== Mus musculus Mrfap1 (MORF4 family-associated protein 1) [Q9CQL7] ==

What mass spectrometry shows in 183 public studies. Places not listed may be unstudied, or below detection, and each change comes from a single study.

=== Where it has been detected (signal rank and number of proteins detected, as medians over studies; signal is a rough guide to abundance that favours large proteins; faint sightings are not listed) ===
Hepa 1-6 cells	#950 of 7800 (1 study)
primary myoblasts	#910 of 6000 (1 study)
pluripotent stem cells	#1200 of 7000 (1 study)
pancreatic epithelial cells	#1100 of 5400 (1 study)
small cell lung cancer cells	#1100 of 5700 (1 study)
renal proximal tubule cells	#830 of 2000 (1 study)
MIN6 cells	#1700 of 8300 (1 study)
retinal progenitor cells	#1500 of 4700 (1 study)
Hoxb8 progenitor cells	#1500 of 4800 (1 study)
embryo	#1700 of 5700 (1 study)
embryonic stem cells	#1700 of 4900 (24 studies, middle half 1300 to 2400)
hematopoietic progenitor cells	#2000 of 6600 (1 study)
head	#1900 of 5800 (1 study)
BV-2 cells	#2000 of 6200 (3 studies, 1200 to 3800)
blood progenitor cells	#2400 of 8300 (1 study)
neural stem cells	#2100 of 6000 (2 studies, 650 to 3600)
pre-B cells	#1500 of 3100 (1 study)
NCU10K cells	#1700 of 3600 (1 study)
pancreatic cancer organoids	#2000 of 5100 (1 study)
peritoneal macrophages	#2400 of 6800 (1 study)
round spermatids	#2300 of 6100 (2 studies, 2200 to 2400)
AML cells	#2200 of 5600 (1 study)
ovary	#2700 of 7900 (1 study)
neuroblastoma tumor	#2800 of 8200 (2 studies, 1900 to 3700)
BMA3.1A7 cells	#2300 of 5500 (1 study)
pancreatic beta cells	#1600 of 2700 (2 studies, 470 to 2800)
GT1-7 cells	#2000 of 3700 (1 study)
immortalized bone marrow-derived macrophages	#2400 of 5400 (2 studies, 2100 to 2600)
muscle stem cells	#2700 of 6900 (1 study)
granulosa cells	#1900 of 3200 (1 study)
preCFU-E bone marrow progenitors	#2200 of 4400 (1 study)
thymus	#3000 of 7900 (2 studies, 2400 to 3500)
Pfa1 cells	#2200 of 4100 (1 study)
AML12 cells	#2500 of 5600 (2 studies, 2200 to 2800)
CD4+ T cells	#2600 of 5900 (2 studies, 1500 to 3700)
blastocyst	#2300 of 4400 (3 studies, 2100 to 2600)
embryonic fibroblasts	#2900 of 6800 (11 studies, middle half 2500 to 3100)
microglia	#2900 of 7000 (5 studies, 1200 to 5000)
neocortex	#2700 of 5100 (1 study)
activated B cells	#3300 of 7800 (2 studies, 2800 to 3800)
mIMCD3 cells	#2800 of 5400 (1 study)
skeletal muscle	#3200 of 7500 (2 studies, 2800 to 3700)
Neuro-2a cells	#2800 of 5500 (2 studies, 2100 to 3500)
spinal cord stem cell cultures	#3300 of 7700 (1 study)
CD8+ T cells	#3100 of 6700 (10 studies, middle half 2100 to 4100)
NIH-3T3 cells	#2400 of 3900 (3 studies, 890 to 2700)
Ba/F3 cells	#2700 of 4900 (3 studies, 2000 to 3400)
cortical neurons	#3100 of 6200 (2 studies, 2900 to 3300)
spermatogonia	#3300 of 7300 (1 study)
glomerulus	#3400 of 7400 (2 studies, 1100 to 5700)
C2C12 myotubes	#2900 of 5300 (2 studies, 1900 to 3900)
intestine	#3600 of 7800 (2 studies, 2400 to 4700)
kidney	#3500 of 7500 (2 studies, 2900 to 4100)
MutuDC cells	#3200 of 6400 (1 study)
embryonic cerebral cortex	#3300 of 6200 (2 studies, 2700 to 3900)
cytotoxic T cells	#3400 of 6600 (5 studies, 3100 to 4000)
pancreatic cancer cells	#3500 of 7100 (1 study)
RAW264.7 cells	#2900 of 4900 (1 study)
colon	#4000 of 8700 (2 studies, 3700 to 4300)
retina	#3300 of 5800 (1 study)
cardiac outflow tract	#3400 of 6200 (1 study)
embryo head	#3800 of 7400 (1 study)
gastruloids	#3100 of 5000 (1 study)
cerebellum	#3500 of 6300 (2 studies, 3000 to 4100)
pancreatic islets	#3400 of 5900 (3 studies, 3100 to 5100)
testis	#4200 of 8400 (3 studies, 4200 to 6600)
T cells	#4000 of 7400 (1 study)
spleen	#4200 of 8100 (5 studies, 2300 to 5200)
heart	#3300 of 4900 (3 studies, 2700 to 4100)
liver sinusoidal endothelial cells	#3800 of 6500 (1 study)
liver	#3800 of 6400 (13 studies, middle half 3200 to 4500)
spinal cord neural stem cells	#3500 of 5400 (1 study)
spermatocytes	#4000 of 7000 (1 study)
CGR8 cells	#3700 of 6000 (1 study)
bone marrow-derived macrophages	#3900 of 6300 (3 studies, 2600 to 5200)
hepatocytes	#3500 of 5300 (2 studies, 2500 to 4600)
J774A.1 cells	#3800 of 5900 (1 study)
femur	#4000 of 6200 (1 study)
lung	#4400 of 7500 (4 studies, 3600 to 6300)
mast cells	#4200 of 6600 (1 study)
fibroblasts	#5000 of 7900 (1 study)
spinal cord macrophages	#5500 of 8400 (1 study)
gonadal white adipocytes	#5300 of 7600 (1 study)
hepatoma cells	#5800 of 8600 (1 study)
IMG microglial cells	#5700 of 8100 (1 study)
brain	#5800 of 8300 (3 studies, 4600 to 7200)

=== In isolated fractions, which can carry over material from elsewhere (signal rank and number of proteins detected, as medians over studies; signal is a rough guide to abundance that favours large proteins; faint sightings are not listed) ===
embryonic stem cells, nucleus	#540 of 5400 (2 studies, 390 to 690)
stem cells, chromatin	#900 of 4300 (1 study)
embryonic stem cells, chromatin	#1200 of 4900 (2 studies, 510 to 2000)

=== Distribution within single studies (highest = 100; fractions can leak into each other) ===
blastocyst 100, morula 29, 8-cell embryo 15, MII oocytes 14, down to late 2-cell embryo 8
microglia 100, BV-2 cells 11

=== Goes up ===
LPS + IL-4 stimulation vs naive, in primary B cells from mouse lymph nodes, activated in culture: 2.8x (n=3)
activated vs naive, in primary B cells from mouse lymph nodes: 5x (n=3)
LPS and IL-4 (24 h) vs naive, in CD19+ B cells sorted from lymph nodes of adult C57BL/6 mice: 3.7x (n=3)
anti-CD40 + IL-4 (40 h) vs naive, in B cells purified from lymph nodes of adult C57BL/6 mice: 2.9x (n=3)
anti-IgM (40 h) vs naive, in B cells purified from lymph nodes of adult C57BL/6 mice: 2.1x (n=3)
anti-IgM + anti-CD40 (40 h) vs naive, in B cells purified from lymph nodes of adult C57BL/6 mice: 2.8x (n=3)
anti-IgM + anti-CD40 + IL-4 (40 h) vs naive, in B cells purified from lymph nodes of adult C57BL/6 mice: 2.2x (n=3)
anti-IgM + IL-4 (40 h) vs naive, in B cells purified from lymph nodes of adult C57BL/6 mice: 2.4x (n=3)
blastocyst vs full-grown oocyte, in blastocysts from C57BL/6J female x PWK/PhJ male mice, cultured in vitro from 8-cell embryos vs full-grown oocytes of C57BL/6J female mice: quantified only in Blastocyst (n=2)
leukemia with homozygous mutant IL7R vs control pro/pre-B cells, in sorted CD45-intermediate B220-intermediate IgM-negative pro- and pre-B cell precursors from bone marrow of mice: 1.6x (n=3)
Acly shRNA knockdown vs control, in mouse C3H10T1/2 cells: 2.6x (n=3)
CD3/CD28 activation for 48 h vs non-stimulated, empty vector, in primary CD4+ T cells from mice transduced with an empty vector: 1.5x (n=4)
NAE1 knockout vs wild type, in activated CD8+ T cells from mice: quantified only in NAE1 KO (n=4)
late G1 (high phospho-Rb) vs G0/early G1 (low phospho-Rb), in activated OT-1 CD8 T cells expanded in culture from mouse lymph nodes, fixed and sorted by cell cycle phase: 1.6x (n=3)
24 h of epiblast-like cell induction vs untreated, in mouse embryonic stem cells (E14TG2a) differentiated towards epiblast-like cells: 1.7x (n=4)
48 h of epiblast-like cell induction vs untreated, in mouse embryonic stem cells (E14TG2a) differentiated towards epiblast-like cells: 1.6x (n=4)
epiblast-like cells (48 h differentiation) vs naive embryonic stem cells, both wild type, in epiblast-like cells differentiated for 48 h from mouse J1 embryonic stem cells vs naive mouse J1 embryonic stem cells cultured in 2i/LIF: 1.5x (n=3)
48 h vs 0 h, in mouse embryonic stem cell-derived gastruloids: 1.6x (n=3)
72 h vs 0 h, in mouse embryonic stem cell-derived gastruloids: 1.8x (n=3)
96 h vs 0 h, in mouse embryonic stem cell-derived gastruloids: 2.7x (n=3)
120 h vs 0 h, in mouse embryonic stem cell-derived gastruloids: 1.8x (n=3)
0.3 µM remdesivir plus 6 µM ivermectin vs infected DMSO control, in mouse H2.35 liver epithelial cells: 14x (n=3)
10 µM remdesivir vs infected DMSO control, in mouse H2.35 liver epithelial cells: 28x (n=3)
remdesivir plus ivermectin vs 6 µM ivermectin alone, both infected, in mouse H2.35 liver epithelial cells: 5.3x (n=3)
6-AN/Cys@ZIF-8 (24 h) vs untreated, in mouse Hepa1-6 hepatoma cells: 1.8x (n=4)
LPS (6 h) vs untreated, in immortalized mouse macrophages (wild type): 3.3x (n=3)
LPS (24 h) vs untreated, in immortalized mouse macrophages (wild type): 3.2x (n=3)
LPS (6 h) vs untreated, in MARCKS knockout cells, in immortalized mouse macrophages with CRISPR MARCKS knockout: 4.6x (n=3)
LPS (24 h) vs untreated, in MARCKS knockout cells, in immortalized mouse macrophages with CRISPR MARCKS knockout: 4.5x (n=3)
hepatocyte-specific Atg7 knockout vs control, in cytoplasmic fraction of livers from 3-month-old C57BL/6 mice: 3.2x
partial hepatectomy vs control, in liver of mice: 1.9x (n=7)
low arginine vs normal arginine medium, both with DMSO, in mouse MBEC4 brain microvascular endothelial cells: 1.8x (n=3)
Pkp2 conditional knockout vs control, in right ventricle of mice: 1.4x (n=5)
round spermatids vs late diplotene spermatocytes, in sorted male germ cells from mouse testis: 2.4x (n=3)
early pachytene vs zygotene spermatocytes, in sorted male germ cells from mouse testis: 1.9x (n=3)
early diplotene vs late pachytene spermatocytes, in sorted male germ cells from mouse testis: 1.5x (n=3)

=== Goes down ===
Myc knockout vs control, in splenic follicular B cells from mice, sorted and activated in culture with anti-IgM and IL-4 for 24 h: 1.6x (n=3)
rapamycin vs no rapamycin, both with anti-IgM + anti-CD40 + IL-4, in primary B cells from mouse lymph nodes, activated in culture: 2x (n=3)
MYCi361 vs untreated, both activated, in primary B cells from mouse lymph nodes: 2x (n=3)
anti-CD40 (40 h) vs naive, in B cells purified from lymph nodes of adult C57BL/6 mice: 2.9x (n=3)
quizartinib (24 h) vs untreated, in mouse Ba/F3 cells expressing FLT3-ITD with the insertion in the juxtamembrane domain: 1.7x (n=4)
midostaurin (100 nM, 24 h) vs untreated, in subcellular fractions of mouse Ba/F3 cells expressing FLT3-ITD in the juxtamembrane domain: 2.4x (n=3)
24 h starvation vs untreated, in cultured Kras-driven mouse cancer cells (PMXS vector control line): 1.4x (n=3)
FOXK1 overexpression vs empty vector, both activated with CD3/CD28 for 48 h, in primary CD4+ T cells from mice transduced with a Foxk1 vector vs primary CD4+ T cells from mice transduced with an empty vector: 1.9x (n=4)
NMDA-induced chemical LTD vs untreated, in primary cortical neurons cultured from E16.5 C57BL/6 mouse embryos: 1.4x (n=4)
cycloheximide vs none, during 4.5 h anti-CD3 restimulation, wild type, in in vitro activated cytotoxic T lymphocytes from mouse, maintained in IL-2: 2.2x (n=4)
cycloheximide vs none, during 4.5 h anti-CD3 restimulation, Usp30 knockout, in in vitro activated cytotoxic T lymphocytes from mouse, maintained in IL-2: 2.4x (n=4)
12.5 nM halofuginone (5 h) vs untreated, in eIF2α S/S cells, in mouse embryonic fibroblasts with wild-type eIF2α (S/S): 1.4x (n=2)
200 nM halofuginone (5 h) vs untreated, in eIF2α S/S cells, in mouse embryonic fibroblasts with wild-type eIF2α (S/S): 3.1x (n=2)
200 nM halofuginone (5 h) vs untreated, in eIF2α A/A cells, in mouse embryonic fibroblasts with non-phosphorylatable eIF2α (S51A, A/A): 2.8x (n=2)
Clpp knockout plus Lonp1 knockdown vs control, in immortalized mouse embryonic fibroblasts: 1.9x (n=3)
2i + LIF medium vs serum + LIF medium, in chromatin purified by SPACE from 46C mouse embryonic stem cells: 1.8x (n=2)
hypoxia (2% O2, 48 h) vs normoxia (20% O2), in mouse E14 embryonic stem cells cultured without feeders: 1.5x (n=2)
hypoxia (2% O2, 7 days) vs normoxia (20% O2), in mouse E14 embryonic stem cells cultured without feeders: 2.1x (n=2)
MHV-A59 infection vs uninfected, both with DMSO vehicle, in mouse H2.35 liver epithelial cells: 22x (n=3)
hypoxia (10% O2) 48 h vs normoxia, in mouse HL-1 cardiomyocyte cells: 2.9x (n=3)
day 4 neutrophils vs day 0 progenitors, control cells, in neutrophils differentiated from mouse Hoxb8 cells for 4 days vs mouse Hoxb8 cell-derived progenitors, before differentiation: 3.2x (n=3)
Pam3CSK4 (100 ng/mL, 6 h) vs untreated, in immortalized bone-marrow-derived macrophages from mice: 1.6x (n=3)
Pam3CSK4 priming then transfected Kdo2-lipid A vs untreated, in immortalized bone-marrow-derived macrophages from mice: 1.8x (n=3)
4 weeks vs 1 week of age, in kidney of C57BL/6J mice: 1.6x (n=10)
postnatal day 1 vs embryonic day 15.5, wild type, in whole lenses of postnatal day 1 C57BL/6J mice vs whole lenses of embryonic day 15.5 C57BL/6J mice: 1.6x (n=3)
Neisseria OMVs (50 µg/mL, 24 h) vs PBS, in mouse macrophages in culture: 4.5x (n=3)
IgE and IL-4 vs untreated, in cultured primary mouse mast cells: 1.9x (n=4)
CpG vs mock, in MutuDC dendritic cell line from mouse: 2.1x (n=3)
E15.5 vs E14, in neocortex lysate of CD-1 mice: 1.6x (n=3)
cycloheximide vs control, in mouse NIH/3T3 fibroblasts: 1.6x (n=4)
zygotene vs leptotene spermatocytes, in sorted male germ cells from mouse testis: 1.7x (n=3)
4 weeks vs 1 week of age, in spleen of C57BL/6J mice: 2x (n=10)
8 weeks vs 4 weeks of age, in spleen of C57BL/6J mice: 1.7x (n=10)
fluvastatin pre-treatment vs none, both LPS + IL-4 in normal medium, in splenic B cells from adult C57BL/6J mice: 2.3x (n=4)

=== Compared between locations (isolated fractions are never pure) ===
preCFU-E vs preMegE, both wild type, in Mus musculus: 1.6x higher (n=3)